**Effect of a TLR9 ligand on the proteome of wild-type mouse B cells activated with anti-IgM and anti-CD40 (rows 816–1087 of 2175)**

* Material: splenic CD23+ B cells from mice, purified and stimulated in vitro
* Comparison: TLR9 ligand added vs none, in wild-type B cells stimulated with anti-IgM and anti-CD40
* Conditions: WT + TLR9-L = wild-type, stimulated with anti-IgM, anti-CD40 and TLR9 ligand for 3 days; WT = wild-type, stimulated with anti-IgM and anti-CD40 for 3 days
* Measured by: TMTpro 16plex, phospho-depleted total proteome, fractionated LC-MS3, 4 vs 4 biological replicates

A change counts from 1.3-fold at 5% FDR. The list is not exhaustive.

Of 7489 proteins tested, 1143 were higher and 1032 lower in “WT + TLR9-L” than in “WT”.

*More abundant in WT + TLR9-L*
Gene name	Name	Fold change	Same direction in
Q9CY06	GLOBIN domain-containing protein	1.7x	4/4
Cycs	Cytochrome c, somatic	1.7x	4/4
Stat3	Signal transducer and activator of transcription 3	1.7x	4/4
Tecpr2	Tectonin beta-propeller repeat-containing 2	1.7x	4/4
Prxl2a	Peroxiredoxin-like 2A	1.7x	4/4
Gstt3	Glutathione S-transferase theta-3	1.7x	4/4
env	Envelope polyprotein	1.7x	4/4
Otub2	Ubiquitin thioesterase OTUB2	1.7x	4/4
Pmvk	Phosphomevalonate kinase	1.7x	4/4
Ppp3cc	Serine/threonine-protein phosphatase 2B catalytic subunit gamma isoform	1.7x	4/4
Pdxp	Chronophin	1.7x	4/4
Gramd3	GRAM domain-containing 3	1.7x	4/4
Mif	Macrophage migration inhibitory factor	1.7x	4/4
Rasa3	Ras GTPase-activating protein 3	1.7x	4/4
Usp28	Ubiquitin carboxyl-terminal hydrolase 28	1.7x	4/4
Stk3	Non-specific serine/threonine protein kinase	1.7x	4/4
Cpt2	Carnitine O-palmitoyltransferase 2, mitochondrial	1.7x	4/4
Dhx58	ATP-dependent RNA helicase DHX58	1.7x	4/4
Sephs2	Selenide, water dikinase 2	1.7x	4/4
Bspry	B box and SPRY domain-containing protein	1.7x	4/4
Lpcat4	Lysophospholipid acyltransferase LPCAT4	1.7x	4/4
Clic4	Chloride intracellular channel protein 4	1.7x	4/4
Fam162a	Protein FAM162A	1.7x	4/4
Cytip	Cytohesin-interacting protein	1.7x	4/4
Ppm1l	Protein phosphatase 1L	1.7x	4/4
Gys1	Glycogen [starch] synthase, muscle	1.7x	4/4
Atg2b	Autophagy-related protein 2 homolog B	1.7x	4/4
Pdss2	All trans-polyprenyl-diphosphate synthase PDSS2	1.7x	4/4
Mical2	[F-actin]-monooxygenase MICAL2	1.7x	4/4
Cbl	E3 ubiquitin-protein ligase CBL	1.7x	4/4
Itm2b	Integral membrane protein 2B	1.7x	4/4
Mapkapk5	MAP kinase-activated protein kinase 5	1.7x	4/4
Gm43738	Predicted gene 43738	1.7x	4/4
Dmxl1	DmX-like protein 1	1.7x	4/4
Mast3	Non-specific serine/threonine protein kinase	1.7x	4/4
Slc25a17	Peroxisomal membrane protein PMP34	1.7x	4/4
Lmo2	Rhombotin-2	1.7x	4/4
Acad11	Acyl-CoA dehydrogenase family member 11	1.7x	4/4
Pik3c2b	Phosphatidylinositol-4-phosphate 3-kinase	1.7x	4/4
Zbed5	Zinc finger, BED type-containing 5	1.7x	4/4
Utrn	Cytoskeletal protein	1.7x	4/4
Kdm5c	Lysine-specific demethylase 5C	1.6x	4/4
X5J4C4	IgM heavy chain VDJ region	1.6x	4/4
Thbs1	Uncharacterized protein	1.6x	4/4
Rab6a	Ras-related protein Rab-6A	1.6x	4/4
Acsl3	Fatty acid CoA ligase Acsl3	1.6x	4/4
Dnajc21	DnaJ homolog subfamily C member 21	1.6x	4/4
St6gal1	Beta-galactoside alpha-2,6-sialyltransferase 1	1.6x	4/4
Mix23	Protein MIX23	1.6x	4/4
Ebf1	Transcription factor COE1	1.6x	4/4
Igtp	Immunity-related GTPase family M protein 3	1.6x	4/4
Manf	Armet protein	1.6x	4/4
Rsl1d1	Ribosomal L1 domain-containing protein 1	1.6x	4/4
Pter	N-acetyltaurine hydrolase	1.6x	4/4
Dcaf11	DDB1- and CUL4-associated factor 11	1.6x	4/4
G8(anti-MRBC)	G8(Anti-MRBC hybridoma) light chain	1.6x	4/4
Gm6498	Gp_dh_N domain-containing protein	1.6x	4/4
Sqstm1	Sequestosome-1	1.6x	4/4
Gnb4	Guanine nucleotide-binding protein subunit beta-4	1.6x	4/4
Pgpep1	Pyroglutamyl-peptidase 1	1.6x	4/4
Sord	Sorbitol dehydrogenase	1.6x	4/4
Tram1	Translocating chain-associated membrane protein 1	1.6x	4/4
Pecr	Peroxisomal trans-2-enoyl-CoA reductase	1.6x	4/4
Gramd4	GRAM domain-containing protein 4	1.6x	4/4
P01656	Ig kappa chain V-III region MOPC 70	1.6x	4/4
Slc2a3	MFS domain-containing protein	1.6x	4/4
Cars1	Cysteine--tRNA ligase, cytoplasmic	1.6x	4/4
Sccpdh	Saccharopine dehydrogenase-like oxidoreductase	1.6x	4/4
Dynlt1	Dynein light chain Tctex-type 1	1.6x	4/4
Rras	Ras-related protein R-Ras	1.6x	4/4
Naga	Alpha-N-acetylgalactosaminidase	1.6x	4/4
Nedd4l	HECT-type E3 ubiquitin transferase	1.6x	4/4
Pabpc4	Polyadenylate-binding protein	1.6x	4/4
A2MY50	Anti-acid phosphatase variable light chain 11	1.6x	4/4
Dgka	Diacylglycerol kinase alpha	1.6x	4/4
Plcb3	1-phosphatidylinositol 4,5-bisphosphate phosphodiesterase	1.6x	4/4
Shmt2	Serine hydroxymethyltransferase, mitochondrial	1.6x	4/4
Gsto1	Glutathione S-transferase omega-1	1.6x	4/4
Cerk	Ceramide kinase	1.6x	4/4
Cpn1	Carboxypeptidase N catalytic chain	1.6x	4/4
Ripor1	Rho family-interacting cell polarization regulator 1	1.6x	4/4
Cxcr5	C-X-C chemokine receptor type 5	1.6x	4/4
Fcer1g	High affinity immunoglobulin epsilon receptor subunit gamma	1.6x	4/4
Camkk1	Calcium/calmodulin-dependent protein kinase kinase 1	1.6x	4/4
Mettl26	Methyltransferase-like 26	1.6x	4/4
Pla2g12a	Phospholipase A2, group XIIA	1.6x	4/4
Tmem63a	Mechanosensitive cation channel TMEM63A	1.6x	4/4
Pycr2	Pyrroline-5-carboxylate reductase	1.6x	4/4
Dnaaf5	Dynein axonemal assembly factor 5	1.6x	4/4
Pmm1	Phosphomannomutase 1	1.6x	4/4
Dennd1a	DENN domain-containing protein 1A	1.6x	4/4
Gnpnat1	Glucosamine 6-phosphate N-acetyltransferase	1.6x	4/4
Dhdds	Alkyl transferase	1.6x	4/4
Pcmtd1	Uncharacterized protein	1.6x	4/4
Mpi	Mannose-6-phosphate isomerase	1.6x	4/4
Eef1e1	Eukaryotic translation elongation factor 1 epsilon-1	1.6x	4/4
Pstk	L-seryl-tRNA(Sec) kinase	1.6x	4/4
Q7TS98	Anti-colorectal carcinoma light chain	1.6x	4/4
Pgam1	Phosphoglycerate mutase	1.6x	4/4
Fcf1	rRNA-processing protein FCF1 homolog	1.6x	4/4
Hdac6	Protein deacetylase HDAC6	1.6x	4/4
Desi1	Desumoylating isopeptidase 1	1.6x	4/4
Ralb	Small monomeric GTPase	1.6x	4/4
Snap23	Synaptosomal-associated protein 23	1.6x	4/4
Nemf	Ribosome quality control complex subunit NEMF	1.6x	4/4
Neu3	Exo-alpha-sialidase	1.6x	4/4
Tspan14	Tetraspanin-14	1.6x	4/4
Selplg	Uncharacterized protein	1.6x	4/4
Lpin1	Phosphatidate phosphatase LPIN1	1.6x	4/4
Stambpl1	AMSH-like protease	1.6x	4/4
Naaa	Ceramidase	1.6x	4/4
Gfm1	Elongation factor G, mitochondrial	1.6x	4/4
Ddx18	ATP-dependent RNA helicase DDX18	1.6x	4/4
Zdhhc13	Palmitoyltransferase ZDHHC13	1.6x	4/4
Dph5	Diphthine methyl ester synthase	1.6x	4/4
Apba3	Amyloid-beta A4 precursor protein-binding family A member 3	1.6x	4/4
Tifa	TRAF-interacting protein with FHA domain-containing protein A	1.6x	4/4
Slc3a2	Amino acid transporter heavy chain SLC3A2	1.6x	4/4
Ly75	Lymphocyte antigen 75	1.6x	4/4
Sh3pxd2a	SH3 and PX domain-containing protein 2A	1.6x	4/4
Ogfod2	2-oxoglutarate and iron-dependent oxygenase domain-containing protein 2	1.6x	4/4
Aak1	AP2-associated protein kinase 1	1.6x	4/4
Alkbh2	DNA oxidative demethylase ALKBH2	1.6x	4/4
Hivep2	Transcription factor HIVEP2	1.6x	4/4
Lyar	Cell growth-regulating nucleolar protein	1.6x	4/4
Hbbt1	Beta-globin	1.6x	4/4
Rictor	Rapamycin-insensitive companion of mTOR	1.6x	4/4
Hspa1a	Heat shock 70 kDa protein 1A	1.6x	4/4
Oat	Ornithine--oxo-acid aminotransferase	1.6x	4/4
Rabggta	Geranylgeranyl transferase type-2 subunit alpha	1.6x	4/4
Sil1	Nucleotide exchange factor SIL1	1.6x	4/4
Eef2k	Eukaryotic elongation factor 2 kinase	1.6x	4/4
Fah	Fumarylacetoacetase	1.6x	4/4
Fyn	Tyrosine-protein kinase Fyn	1.6x	4/4
Spn	Leukosialin	1.6x	4/4
Mpp6	Membrane protein, palmitoylated 6 (MAGUK p55 subfamily member 6)	1.6x	4/4

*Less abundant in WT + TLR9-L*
Symbol	Protein name	Fold change	Same direction in
Mrtfb	Mkl2 protein	1.6x	4/4
Sting1	Stimulator of interferon genes protein	1.6x	4/4
Nhej1	Non-homologous end-joining factor 1	1.6x	4/4
Bub1b	Mitotic checkpoint serine/threonine-protein kinase BUB1 beta	1.6x	4/4
Ring1	E3 ubiquitin-protein ligase RING1	1.6x	4/4
Pfkfb3	6-phosphofructo-2-kinase	1.6x	4/4
Timeless	Protein timeless homolog	1.6x	4/4
Fam53b	Protein FAM53B	1.6x	4/4
Tbcc	Tubulin-folding cofactor C	1.6x	4/4
Nol12	Nucleolar protein 12	1.6x	4/4
Wdr90	WD repeat-containing protein 90	1.6x	4/4
Nid1	Nidogen-1	1.6x	4/4
Cd9	CD9 antigen	1.6x	4/4
Cmtm3	MARVEL domain-containing protein	1.6x	4/4
Rai1	Retinoic acid-induced protein 1	1.6x	4/4
Sh3bp2	SH3 domain-binding protein 2	1.6x	4/4
Septin11	Septin-11	1.6x	4/4
Ppcdc	Phosphopantothenoylcysteine decarboxylase	1.6x	4/4
Otud7b	OTU domain-containing protein 7B	1.6x	4/4
9930111J21Rik1	RIKEN cDNA 9930111J21 gene 1	1.6x	4/4
Tyw1	S-adenosyl-L-methionine-dependent tRNA 4-demethylwyosine synthase TYW1	1.6x	4/4
Zbp1	Z-DNA-binding protein 1	1.6x	4/4
Incenp	Inner centromere protein	1.6x	4/4
Gng10	Guanine nucleotide-binding protein G(I)/G(S)/G(O) subunit gamma-10	1.6x	4/4
Mastl	Serine/threonine-protein kinase greatwall	1.6x	4/4
Azi2	5-azacytidine-induced protein 2	1.6x	4/4
Rpusd1	RNA pseudouridylate synthase domain-containing protein 1	1.6x	4/4
Nemp1	Uncharacterized protein	1.6x	4/4
Asap2	MKIAA0400 protein	1.6x	4/4
Aggf1	Angiogenic factor with G patch and FHA domains 1	1.6x	4/4
Tagln2	Transgelin-2	1.6x	4/4
Pon2	Serum paraoxonase/arylesterase 2	1.6x	4/4
Ccdc12	Coiled-coil domain-containing protein 12	1.6x	4/4
Gbp11	Predicted gene, EG634650	1.6x	4/4
Actr3b	Actin-related protein 3B	1.6x	4/4
Usp6nl	USP6 N-terminal-like protein	1.6x	4/4
Reep3	Receptor expression-enhancing protein 3	1.6x	4/4
Trim30a	Tripartite motif-containing protein 30A	1.6x	4/4
Zmym1	Zinc finger, MYM domain-containing 1	1.6x	4/4
Fbxo46	F-box only protein 46	1.6x	4/4
Ncf4	Neutrophil cytosol factor 4	1.6x	4/4
Pgrmc1	Cytochrome b5 heme-binding domain-containing protein	1.6x	4/4
Ikbke	Inhibitor of nuclear factor kappa-B kinase subunit epsilon	1.6x	4/4
Tnip1	TNFAIP3-interacting protein 1	1.6x	4/4
Bcl11a	BCL11 transcription factor A	1.6x	4/4
Lgals3	Galectin	1.6x	4/4
Chaf1a	Chromatin assembly factor 1 subunit A	1.6x	4/4
Pmf1	Polyamine-modulated factor 1	1.5x	4/4
Ska1	SKA complex subunit 1	1.5x	4/4
Pkp4	Plakophilin-4	1.5x	4/4
Ska2	SKA complex subunit 2	1.5x	4/4
Pdcd2	Programmed cell death protein 2	1.5x	4/4
Cdc42	Cell division control protein 42 homolog	1.5x	4/4
Shq1	Protein SHQ1 homolog	1.5x	4/4
Pank1	Pantothenate kinase 1	1.5x	4/4
Coa3	Cytochrome c oxidase assembly factor 3 homolog, mitochondrial	1.5x	4/4
Gpr132	Probable G-protein coupled receptor 132	1.5x	4/4
Ckap2	Cytoskeleton-associated protein 2	1.5x	4/4
Blnk	B-cell linker protein	1.5x	4/4
Nlrx1	NLR family member X1	1.5x	4/4
Nfatc2ip	NFATC2-interacting protein	1.5x	4/4
Rab43	Ras-related protein Rab-43	1.5x	4/4
Abhd12	Lysophosphatidylserine lipase ABHD12	1.5x	4/4
Ago1	Eif2c1 protein	1.5x	4/4
Rbm48	RNA-binding protein 48	1.5x	4/4
Sfi1	Protein SFI1 homolog	1.5x	4/4
Efhd2	EF-hand domain-containing protein D2	1.5x	4/4
Glcci1	Glucocorticoid-induced transcript 1 protein	1.5x	4/4
Ing3	Inhibitor of growth protein	1.5x	4/4
Tpcn2	Two pore calcium channel protein 2	1.5x	4/4
Myh14	Myosin-14	1.5x	4/4
Maz	Myc-associated zinc finger protein	1.5x	4/4
Tmem201	Transmembrane protein 201	1.5x	4/4
Gins2	DNA replication complex GINS protein PSF2	1.5x	4/4
Ahdc1	Transcription factor Gibbin	1.5x	4/4
Slc25a10	Mitochondrial dicarboxylate carrier	1.5x	4/4
Timm17b	Mitochondrial import inner membrane translocase subunit TIM17	1.5x	4/4
Sh3bgrl	Adapter Sh3bgrl	1.5x	4/4
Mis12	Protein MIS12 homolog	1.5x	4/4
Gramd1b	Protein Aster-B	1.5x	4/4
Ms4a1	B-lymphocyte antigen CD20	1.5x	4/4
DSCC1	Sister chromatid cohesion protein DCC1	1.5x	4/4
Hmgn1	Uncharacterized protein	1.5x	4/4
Mcm10	Protein MCM10 homolog	1.5x	4/4
Ing4	Inhibitor of growth protein 4	1.5x	4/4
Rnf138	E3 ubiquitin-protein ligase RNF138	1.5x	4/4
Zfp512b	Zinc finger protein 512B	1.5x	4/4
Arhgef2	Guanine nucleotide exchange factor H1	1.5x	4/4
Rfx5	DNA-binding protein Rfx5	1.5x	4/4
Dera	Deoxyribose-phosphate aldolase	1.5x	4/4
Sgo1	Shugoshin 1	1.5x	4/4
Ppm1k	Protein phosphatase Mn(2+)-dependent 1K	1.5x	4/4
Cenph	Centromere protein H	1.5x	4/4
Il2ra	Interleukin-2 receptor subunit alpha	1.5x	4/4
Ptprcap	Protein tyrosine phosphatase receptor type C-associated protein	1.5x	4/4
Ctdnep1	CTD nuclear envelope phosphatase 1	1.5x	4/4
Arhgap1	Uncharacterized protein	1.5x	4/4
Spdl1	Protein Spindly	1.5x	4/4
Ppp2r5d	Serine/threonine-protein phosphatase 2A 56 kDa regulatory subunit	1.5x	4/4
Rad54b	DNA repair and recombination protein RAD54B	1.5x	4/4
Mndal	Myeloid cell nuclear differentiation antigen-like protein	1.5x	4/4
Cyb5r3	NADH-cytochrome b5 reductase 3	1.5x	4/4
5031439G07Rik	RIKEN cDNA 5031439G07 gene	1.5x	4/4
Cit	Citron Rho-interacting kinase	1.5x	4/4
Oas1g	2'-5' oligoadenylate synthase	1.5x	4/4
Hint2	Histidine triad nucleotide binding protein 2	1.5x	4/4
Zfp831	Zinc finger protein 831	1.5x	4/4
Prkd3	Protein kinase C	1.5x	4/4
Ndufb11	NADH dehydrogenase [ubiquinone] 1 beta subcomplex subunit 11, mitochondrial	1.5x	4/4
Mms22l	Methyl methanesulfonate-sensitivity protein 22-like	1.5x	4/4
Nosip	Nitric oxide synthase-interacting protein	1.5x	4/4
Fus	RNA-binding protein FUS	1.5x	4/4
Rtf2	Replication termination factor 2	1.5x	4/4
Eml3	Echinoderm microtubule-associated protein-like 3	1.5x	4/4
Ift140	Intraflagellar transport protein 140 homolog	1.5x	4/4
Ptpn11	Tyrosine-protein phosphatase non-receptor type 11	1.5x	4/4
Ppp4r2	Serine/threonine-protein phosphatase 4 regulatory subunit 2	1.5x	4/4
Txndc9	Thioredoxin domain-containing protein 9	1.5x	4/4
Ndfip1	NEDD4 family-interacting protein 1	1.5x	4/4
Sfxn5	Sideroflexin-5	1.5x	4/4
Dpy19l1	Protein C-mannosyl-transferase DPY19L1	1.5x	4/4
Cdkn2aipnl	CDKN2AIP N-terminal-like protein	1.5x	4/4
Elf4	ETS-related transcription factor Elf-4	1.5x	4/4
Atf2	Cyclic AMP-dependent transcription factor ATF-2	1.5x	4/4
Sh2b2	SH2B adapter protein 2	1.5x	4/4
Ess2	Splicing factor ESS-2 homolog	1.5x	4/4
Tyk2	Tyrosine-protein kinase	1.5x	4/4
Hmgb1	High mobility group protein 1	1.5x	4/4
St14	Suppressor of tumorigenicity 14 protein homolog	1.5x	4/4
Cir1	Corepressor interacting with RBPJ 1	1.5x	4/4
Dapk3	Death-associated protein kinase 3	1.5x	4/4
Bend5	BEN domain-containing protein 5	1.5x	4/4
Kif18b	Kinesin-like protein KIF18B	1.5x	4/4
Vcl	Vinculin	1.5x	4/4
Rab27a	Ras-related protein Rab-27A	1.5x	4/4
H2-Oa	H2-O alpha	1.5x	4/4